Mus musculus Tmem120b Transmembrane protein 120B

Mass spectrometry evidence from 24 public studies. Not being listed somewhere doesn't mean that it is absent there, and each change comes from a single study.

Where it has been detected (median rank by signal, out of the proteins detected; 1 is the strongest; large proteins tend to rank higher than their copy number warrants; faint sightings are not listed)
gonadal adipose tissue — #1200 of 6400 (1 study)
MIN6 cells — #1800 of 8300 (1 study)
subcutaneous adipose tissue — #2100 of 8700 (1 study)
visceral adipose tissue — #2200 of 8700 (1 study)
gonadal white adipocytes — #2100 of 7600 (1 study)
brown adipose tissue — #2100 of 4700 (7 studies, 1300 to 3900)
adipose tissue — #2400 of 6500 (1 study)
epididymal white adipose tissue — #2600 of 6200 (3 studies, 680 to 2900)
subcutaneous white adipose tissue — #3100 of 6100 (3 studies, 980 to 3500)
pancreas — #4000 of 7900 (1 study)
spleen — #4400 of 7800 (2 studies, 3600 to 5200)
NIH-3T3 cells — #3900 of 5700 (1 study)
brain — #4500 of 7400 (1 study)
Hepa 1-6 cells — #4900 of 7800 (1 study)

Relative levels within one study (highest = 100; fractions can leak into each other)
subcutaneous white adipose tissue 100, gonadal adipose tissue 72, spleen 23, brain 21, down to lung 10

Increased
SILAC heavy-labelled mouse MIN6 insulinoma cells | lean-mouse adipocyte EVs (ultracentrifugation) vs vehicle | 1.8-fold (n=4)
oocyte-like cells (mini-oocytes) induced in culture from mouse embryonic stem cells vs fully grown oocytes collected from ovaries of mice | 8F mini-oocytes (day 21) vs in vivo fully grown oocytes | 2.1-fold (n=3)
conditioned medium from ex vivo cultured perigonadal adipose tissue of adult male C57BL/6J mice | overfeeding-induced obesity vs ad libitum obesity | 2.8-fold (n=5)
primary myoblasts isolated from mouse gastrocnemius muscle and expanded in culture | ERK inhibitor (24 h) vs DMSO | 2.6-fold (n=3)
subcutaneous white adipose tissue of male C57BL/6J mice | cold (5 °C) vs thermoneutral (30 °C), 3 weeks | 1.7-fold (n=5)

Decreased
interscapular brown adipose tissue of mice | high-fat diet vs normal chow diet | 2.3-fold (n=4)
medium conditioned for 24 h by gonadal white adipose tissue adipocytes from high-fat-diet-fed mice | medium from Atg7 knockout adipocytes vs medium from wild type adipocytes, both on high-fat diet | 2.4-fold (n=4)
visceral white adipose tissue of adult male C57BL/6 mice | high-fat diet in low responders vs control diet | 1.7-fold (n=6)

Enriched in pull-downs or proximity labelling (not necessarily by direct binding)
biotin-phenol proximity-labeled streptavidin pull-downs from AAV-infected primary mouse cortical neurons | APEX2-CDK3 proximity labeling vs control AAV | quantified only in APEX2-CDK3 (n=3)
biotinylated proteins captured from hippocampal CA1 pyramidal neurons of mice | PSD95 intrabody-TurboID vs control TurboID | quantified only in PSD95-TurboID (n=4)